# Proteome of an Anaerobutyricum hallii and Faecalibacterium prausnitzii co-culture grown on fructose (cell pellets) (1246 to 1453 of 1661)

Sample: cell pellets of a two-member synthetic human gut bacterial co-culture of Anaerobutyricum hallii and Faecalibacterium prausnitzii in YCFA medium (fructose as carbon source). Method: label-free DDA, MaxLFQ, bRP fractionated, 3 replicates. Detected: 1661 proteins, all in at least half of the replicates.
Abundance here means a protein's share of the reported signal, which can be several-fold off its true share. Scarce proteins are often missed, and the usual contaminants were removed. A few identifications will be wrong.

gene_or_accession	protein_name	matched_species	amount (ppm)	found_in
WP_096239576.1	indolepyruvate ferredoxin oxidoreductase subunit alpha	Anaerobutyricum hallii	48	3/3
WP_035394420.1	DUF2961 domain-containing protein	Faecalibacterium prausnitzii	47	3/3
WP_021907075.1	hypothetical protein		47	3/3
WP_035393308.1	tRNA threonylcarbamoyladenosine dehydratase	Faecalibacterium prausnitzii	47	3/3
WP_096239614.1	translation initiation factor IF-2	Anaerobutyricum hallii	47	3/3
WP_096239729.1	2-hydroxyacyl-CoA dehydratase	Anaerobutyricum hallii	47	2/3
WP_096241167.1	TrpB-like pyridoxal phosphate-dependent enzyme	Anaerobutyricum hallii	47	2/3
WP_096238841.1	DNA polymerase III subunit beta	Anaerobutyricum hallii	47	3/3
WP_005934862.1	energy-coupling factor transporter transmembrane protein EcfT	Faecalibacterium prausnitzii	47	2/3
WP_096239349.1	L,D-transpeptidase family protein	Anaerobutyricum hallii	46	3/3
WP_096241173.1	sugar ABC transporter ATP-binding protein	Anaerobutyricum hallii	46	3/3
WP_021908005.1	redox-regulated ATPase YchF		46	3/3
WP_005934508.1	NAD(P)-dependent oxidoreductase	Faecalibacterium prausnitzii	46	2/3
WP_096241328.1	ATP-grasp domain-containing protein		46	2/3
WP_021906745.1	tryptophan--tRNA ligase		46	3/3
WP_005932871.1	endopeptidase La	Faecalibacterium prausnitzii	46	3/3
EET59603.1	proline--tRNA ligase	Marvinbryantia formatexigens	46	2/3
WP_035393761.1	ribonuclease HI	Faecalibacterium prausnitzii	46	2/3
WP_005933132.1	bifunctional oligoribonuclease/PAP phosphatase NrnA	Faecalibacterium prausnitzii	46	3/3
WP_099357222.1	MazG family protein	Faecalibacterium prausnitzii	45	3/3
WP_096240918.1	thioesterase family protein		45	3/3
WP_005929310.1	NAD(P)/FAD-dependent oxidoreductase	Faecalibacterium prausnitzii	45	3/3
WP_099357344.1	hypothetical protein	Faecalibacterium prausnitzii	45	3/3
WP_005928732.1	cadmium-translocating P-type ATPase	Faecalibacterium prausnitzii	45	3/3
WP_035393729.1	ROK family protein	Faecalibacterium prausnitzii	45	2/3
WP_099357296.1	FtsX-like permease family protein	Faecalibacterium prausnitzii	45	3/3
WP_099357326.1	UvrD-helicase domain-containing protein	Faecalibacterium prausnitzii	45	3/3
WP_099357276.1	gluconolactonase	Faecalibacterium prausnitzii	45	3/3
WP_005933102.1	1,4-alpha-glucan branching protein GlgB	Faecalibacterium prausnitzii	45	3/3
WP_005928782.1	alpha/beta hydrolase	Faecalibacterium prausnitzii	45	2/3
WP_096241408.1	hypothetical protein		45	3/3
WP_005934336.1	protein translocase subunit SecF	Faecalibacterium prausnitzii	45	3/3
WP_005932698.1	16S rRNA (cytosine(967)-C(5))-methyltransferase RsmB	Faecalibacterium prausnitzii	44	2/3
WP_096241555.1	recombinase RecA	Anaerobutyricum hallii	44	3/3
WP_021907351.1	50S ribosomal protein L28		44	2/3
WP_055299508.1	CdaR family transcriptional regulator	Anaerobutyricum hallii	44	3/3
WP_099357315.1	signaling protein consisting of a modified GGDEF domain and a DHH domain protein	Faecalibacterium prausnitzii	44	3/3
WP_096240489.1	glutamine--tRNA ligase/YqeY domain fusion protein	Anaerobutyricum hallii	44	3/3
WP_096239314.1	CTP synthase		44	2/3
WP_005922666.1	ThiF family adenylyltransferase	Faecalibacterium prausnitzii	44	3/3
WP_096239218.1	FAD-dependent oxidoreductase		44	3/3
WP_005350182.1	50S ribosomal protein L35		43	2/3
WP_096239072.1	HIT family protein	Anaerobutyricum hallii	43	2/3
WP_096241342.1	hypothetical protein	Anaerobutyricum hallii	43	2/3
WP_021906775.1	citrate/2-methylcitrate synthase	Anaerobutyricum hallii	43	2/3
WP_035393988.1	3-deoxy-7-phosphoheptulonate synthase	Faecalibacterium prausnitzii	43	2/3
WP_005934351.1	ribonuclease HII	Faecalibacterium prausnitzii	43	3/3
WP_117533782.1	ECF transporter S component	Faecalibacterium prausnitzii	43	2/3
WP_005935238.1	ATP-binding cassette domain-containing protein	Faecalibacterium prausnitzii	43	3/3
WP_096239683.1	glutamate-5-semialdehyde dehydrogenase	Anaerobutyricum hallii	43	3/3
WP_096241254.1	formate C-acetyltransferase	Anaerobutyricum hallii	43	2/3
WP_005934652.1	GNAT family N-acetyltransferase	Faecalibacterium prausnitzii	43	3/3
WP_005930064.1	PASTA domain-containing protein	Faecalibacterium prausnitzii	43	3/3
WP_005932182.1	Cys-tRNA(Pro) deacylase	Faecalibacterium prausnitzii	43	3/3
WP_035394859.1	carbohydrate ABC transporter substrate-binding protein	Faecalibacterium prausnitzii	43	3/3
WP_035394624.1	heat-inducible transcription repressor HrcA	Faecalibacterium prausnitzii	43	3/3
WP_099357354.1	DNA-binding protein	Faecalibacterium prausnitzii	42	3/3
WP_005933436.1	D-tyrosyl-tRNA(Tyr) deacylase	Faecalibacterium prausnitzii	42	3/3
WP_096239411.1	hypothetical protein		42	2/3
WP_096241521.1	HPr(Ser) kinase/phosphatase	Anaerobutyricum hallii	42	3/3
WP_005935026.1	FtsX-like permease family protein	Faecalibacterium prausnitzii	42	3/3
WP_005934383.1	DNA mismatch repair endonuclease MutL	Faecalibacterium prausnitzii	42	3/3
WP_005935071.1	Bro-N domain-containing protein	Faecalibacterium prausnitzii	42	2/3
WP_021907988.1	cell division protein FtsZ		42	3/3
WP_099357218.1	M23 family metallopeptidase	Faecalibacterium prausnitzii	42	3/3
WP_096241635.1	dihydroorotate dehydrogenase electron transfer subunit	Anaerobutyricum hallii	42	3/3
WP_096241263.1	Lrp/AsnC family transcriptional regulator	Anaerobutyricum hallii	42	2/3
WP_005933111.1	DNA topoisomerase	Faecalibacterium prausnitzii	42	3/3
WP_096240445.1	amino acid ABC transporter ATP-binding protein	Anaerobutyricum hallii	41	3/3
WP_096240931.1	GatB/YqeY domain-containing protein	Anaerobutyricum hallii	41	3/3
CS5B02G496000.1			41	2/3
WP_005928434.1	shikimate kinase	Faecalibacterium prausnitzii	41	3/3
WP_035393775.1	histidine phosphatase family protein	Faecalibacterium prausnitzii	41	3/3
WP_005934311.1	DNA polymerase III subunit alpha	Faecalibacterium prausnitzii	41	3/3
WP_005931111.1	glycosyltransferase family 2 protein	Faecalibacterium prausnitzii	41	3/3
WP_096239069.1	1-phosphofructokinase	Anaerobutyricum hallii	41	3/3
WP_035394076.1	acyl-ACP thioesterase	Faecalibacterium prausnitzii	41	3/3
WP_096239737.1	DAK2 domain-containing protein	Anaerobutyricum hallii	41	3/3
WP_005935129.1	D-alanyl-D-alanine carboxypeptidase	Faecalibacterium prausnitzii	40	3/3
WP_005932843.1	HAD family phosphatase	Faecalibacterium prausnitzii	40	3/3
WP_005934889.1	response regulator transcription factor	Faecalibacterium prausnitzii	40	2/3
WP_035393658.1	RluA family pseudouridine synthase	Faecalibacterium prausnitzii	40	3/3
WP_005934334.1	transcriptional repressor NrdR	Faecalibacterium prausnitzii	40	2/3
WP_005934824.1	asparaginase	Faecalibacterium prausnitzii	40	2/3
WP_005934595.1	restriction endonuclease EcoRI	Faecalibacterium prausnitzii	40	2/3
WP_021908282.1	ribosome biogenesis GTPase Der		40	3/3
WP_005935632.1	hypothetical protein	Faecalibacterium prausnitzii	40	3/3
CS1D02G101600.1			40	3/3
WP_035395016.1	fructose-bisphosphatase class III	Faecalibacterium prausnitzii	39	3/3
WP_005935712.1	response regulator transcription factor	Faecalibacterium prausnitzii	39	3/3
WP_005932776.1	EF2563 family selenium-dependent molybdenum hydroxylase system protein	Faecalibacterium prausnitzii	39	3/3
WP_021907012.1	O-acetylhomoserine aminocarboxypropyltransferase/cysteine synthase		39	3/3
WP_021906997.1	tyrosine--tRNA ligase	Anaerobutyricum hallii	39	3/3
WP_005936481.1	sporulation protein SpoIID	Faecalibacterium prausnitzii	39	2/3
WP_005934938.1	thymidine kinase	Faecalibacterium prausnitzii	39	2/3
WP_005934872.1	VOC family protein	Faecalibacterium prausnitzii	39	2/3
WP_096239503.1	molybdopterin-dependent oxidoreductase	Anaerobutyricum hallii	39	2/3
WP_035393594.1	transcriptional regulator	Faecalibacterium prausnitzii	39	3/3
WP_005929370.1	type II toxin-antitoxin system RelE/ParE family toxin	Faecalibacterium prausnitzii	39	3/3
WP_005936598.1	AAA family ATPase	Faecalibacterium prausnitzii	39	3/3
WP_021907941.1	50S ribosomal protein L31		38	2/3
WP_099357327.1	endolytic transglycosylase MltG	Faecalibacterium prausnitzii	38	3/3
WP_099357204.1	RIP metalloprotease RseP	Faecalibacterium prausnitzii	38	2/3
CS4A02G189200.1			38	2/3
WP_035394341.1	AraC family transcriptional regulator	Faecalibacterium prausnitzii	38	2/3
WP_099357247.1	histidinol dehydrogenase	Faecalibacterium prausnitzii	38	3/3
WP_096239006.1	Asp-tRNA(Asn)/Glu-tRNA(Gln) amidotransferase subunit GatB	Anaerobutyricum hallii	38	3/3
WP_097773098.1	ParB/RepB/Spo0J family partition protein	Faecalibacterium prausnitzii	38	2/3
WP_005934887.1	DUF1385 domain-containing protein	Faecalibacterium prausnitzii	38	2/3
WP_005934771.1	type I restriction endonuclease subunit R	Faecalibacterium prausnitzii	38	3/3
WP_096239577.1	indolepyruvate oxidoreductase subunit beta	Anaerobutyricum hallii	38	2/3
WP_096241310.1	nicotinate phosphoribosyltransferase	Anaerobutyricum hallii	38	3/3
WP_096239042.1	dTDP-glucose 4,6-dehydratase		37	2/3
WP_005928426.1	3-phosphoshikimate 1-carboxyvinyltransferase	Faecalibacterium prausnitzii	37	3/3
WP_005934680.1	hypothetical protein	Faecalibacterium prausnitzii	37	3/3
WP_005929841.1	BREX-1 system phosphatase PglZ type A	Faecalibacterium prausnitzii	37	3/3
WP_096239485.1	BMP family ABC transporter substrate-binding protein	Anaerobutyricum hallii	37	3/3
WP_005936303.1	hypothetical protein	Faecalibacterium prausnitzii	37	3/3
CS3A02G107800.1			37	2/3
WP_035394404.1	PASTA domain-containing protein	Faecalibacterium prausnitzii	37	3/3
WP_005928691.1	GNAT family N-acetyltransferase	Faecalibacterium prausnitzii	37	3/3
WP_035394251.1	cysteine desulfurase, partial	Faecalibacterium prausnitzii	37	3/3
WP_096239237.1	ATP-binding cassette domain-containing protein	Anaerobutyricum hallii	37	3/3
WP_005933136.1	riboflavin biosynthesis protein RibF	Faecalibacterium prausnitzii	37	3/3
WP_005930583.1	DUF4300 family protein	Faecalibacterium prausnitzii	36	3/3
CS7B02G148000.1			36	3/3
WP_005934317.1	UDP-N-acetylmuramate dehydrogenase	Faecalibacterium prausnitzii	36	3/3
WP_096241172.1	galactoside ABC transporter permease	Anaerobutyricum hallii	36	2/3
WP_005931854.1	replicative DNA helicase	Faecalibacterium prausnitzii	36	3/3
WP_005933507.1	cation:proton antiporter	Faecalibacterium prausnitzii	36	3/3
WP_005935448.1	hypothetical protein	Faecalibacterium prausnitzii	36	2/3
WP_005936290.1	head protein	Faecalibacterium prausnitzii	36	3/3
CS1D02G067100.1			36	3/3
WP_096240543.1	amidohydrolase	Anaerobutyricum hallii	36	2/3
WP_005931493.1	hypothetical protein	Faecalibacterium prausnitzii	36	3/3
WP_005933430.1	single-stranded-DNA-specific exonuclease RecJ	Faecalibacterium prausnitzii	35	2/3
WP_021908261.1	acetyl-CoA carboxylase biotin carboxylase subunit		35	3/3
WP_096241390.1	hypothetical protein	Anaerobutyricum hallii	35	3/3
WP_005935702.1	alpha-galactosidase	Faecalibacterium prausnitzii	35	2/3
WP_096239679.1	amino acid ABC transporter ATP-binding protein	Anaerobutyricum hallii	35	2/3
WP_005929062.1	D-alanyl-D-alanine carboxypeptidase	Faecalibacterium prausnitzii	35	2/3
CS3D02G052100.1.cds1			35	2/3
WP_035394030.1	glycosyltransferase family 4 protein	Faecalibacterium prausnitzii	34	3/3
CSU02G028400.1.cds1			34	2/3
WP_005934566.1	hypothetical protein	Faecalibacterium prausnitzii	34	3/3
WP_035393287.1	exodeoxyribonuclease III	Faecalibacterium prausnitzii	34	2/3
WP_005930084.1	glycoside hydrolase family 2	Faecalibacterium prausnitzii	34	3/3
WP_096239005.1	Asp-tRNA(Asn)/Glu-tRNA(Gln) amidotransferase subunit GatA	Anaerobutyricum hallii	34	3/3
WP_096241449.1	ATP-binding protein		34	3/3
WP_096241094.1	hypothetical protein	Anaerobutyricum hallii	34	2/3
WP_096239263.1	hydrogenase expression/formation protein HypE	Anaerobutyricum hallii	34	3/3
WP_096238869.1	aminotransferase class V-fold PLP-dependent enzyme	Anaerobutyricum hallii	34	2/3
WP_096241360.1	glucose-1-phosphate thymidylyltransferase RfbA		34	2/3
WP_021907102.1	orotidine-5'-phosphate decarboxylase		34	3/3
WP_096239578.1	phenylacetate--CoA ligase	Anaerobutyricum hallii	34	3/3
WP_035393866.1	ABC transporter ATP-binding protein	Faecalibacterium prausnitzii	34	2/3
WP_035393799.1	ATP-binding protein	Faecalibacterium prausnitzii	33	2/3
WP_096239400.1	3-isopropylmalate dehydratase large subunit	Anaerobutyricum hallii	33	3/3
WP_005936353.1	hypothetical protein	Faecalibacterium prausnitzii	33	2/3
WP_005929053.1	YfcE family phosphodiesterase	Faecalibacterium prausnitzii	33	3/3
WP_005935250.1	tRNA (N6-threonylcarbamoyladenosine(37)-N6)-methyltransferase TrmO	Faecalibacterium prausnitzii	33	3/3
WP_005928948.1	site-specific DNA-methyltransferase	Faecalibacterium prausnitzii	33	3/3
WP_021907436.1	Gfo/Idh/MocA family oxidoreductase		33	2/3
WP_096239307.1	glycerol-3-phosphate dehydrogenase		33	2/3
WP_005935240.1	ABC transporter permease	Faecalibacterium prausnitzii	33	2/3
WP_005929187.1	hypothetical protein	Faecalibacterium prausnitzii	33	3/3
WP_005934515.1	hypothetical protein	Faecalibacterium prausnitzii	33	3/3
CS1D02G182600.1			33	2/3
WP_035393323.1	23S rRNA (uracil(1939)-C(5))-methyltransferase RlmD	Faecalibacterium prausnitzii	32	3/3
WP_005935909.1	hypothetical protein	Faecalibacterium prausnitzii	32	3/3
WP_096241102.1	FAD-dependent oxidoreductase	Anaerobutyricum hallii	32	3/3
WP_021906723.1	N-acetyl-gamma-glutamyl-phosphate reductase		32	3/3
WP_035393378.1	response regulator transcription factor	Faecalibacterium prausnitzii	32	2/3
WP_035393230.1	hypothetical protein	Faecalibacterium prausnitzii	32	3/3
WP_096239593.1	histidinol dehydrogenase		32	2/3
WP_096239284.1	methionyl-tRNA formyltransferase	Anaerobutyricum hallii	32	2/3
WP_096239633.1	aminopeptidase		32	2/3
WP_005920841.1	DUF4869 domain-containing protein	Faecalibacterium prausnitzii	32	3/3
WP_021907206.1	ribonuclease Y		32	3/3
WP_096239089.1	ABC transporter ATP-binding protein	Anaerobutyricum hallii	32	2/3
WP_005934391.1	endonuclease III	Faecalibacterium prausnitzii	31	2/3
WP_005930520.1	TIGR00730 family Rossman fold protein	Faecalibacterium prausnitzii	31	2/3
WP_096238978.1	precorrin-3B C(17)-methyltransferase		31	2/3
WP_005936070.1	SAM-dependent DNA methyltransferase	Faecalibacterium prausnitzii	31	3/3
WP_021907411.1	Mrp/NBP35 family ATP-binding protein	Anaerobutyricum hallii	31	2/3
WP_005933115.1	23S rRNA (pseudouridine(1915)-N(3))-methyltransferase RlmH	Faecalibacterium prausnitzii	30	3/3
WP_096239219.1	shikimate dehydrogenase		30	2/3
WP_005934745.1	helix-turn-helix transcriptional regulator	Faecalibacterium prausnitzii	30	2/3
WP_005934592.1	hypothetical protein	Faecalibacterium prausnitzii	30	2/3
WP_044923841.1	BMC domain-containing protein		30	2/3
WP_005934378.1	hypothetical protein	Faecalibacterium prausnitzii	30	3/3
WP_096240334.1	ATP-dependent chaperone ClpB		30	2/3
WP_021906412.1	RNA polymerase sigma factor RpoD		30	2/3
WP_005934930.1	signal recognition particle protein	Faecalibacterium prausnitzii	30	3/3
WP_082210778.1	GGDEF domain-containing protein	Faecalibacterium prausnitzii	30	3/3
WP_005933423.1	hypothetical protein	Faecalibacterium prausnitzii	30	2/3
WP_096239339.1	UDP-N-acetylmuramoyl-tripeptide--D-alanyl-D-alanine ligase		30	3/3
WP_096240572.1	ribonuclease J	Anaerobutyricum hallii	30	2/3
WP_005928431.1	3-dehydroquinate dehydratase	Faecalibacterium prausnitzii	30	2/3
WP_099357177.1	ABC transporter ATP-binding protein	Faecalibacterium prausnitzii	29	3/3
WP_005931836.1	hypothetical protein	Faecalibacterium prausnitzii	29	2/3
WP_097770875.1	tRNA dihydrouridine synthase DusB	Faecalibacterium prausnitzii	29	3/3
WP_035393721.1	DNA cytosine methyltransferase	Faecalibacterium prausnitzii	29	2/3
WP_005928422.1	prephenate dehydrogenase	Faecalibacterium prausnitzii	29	3/3
WP_005932362.1	peptidase	Faecalibacterium prausnitzii	29	3/3
WP_096241124.1	preprotein translocase subunit SecY		29	2/3
WP_005934672.1	aminoacetone oxidase family FAD-binding enzyme	Faecalibacterium prausnitzii	29	3/3
WP_096239118.1	ABC transporter substrate-binding protein	Anaerobutyricum hallii	29	2/3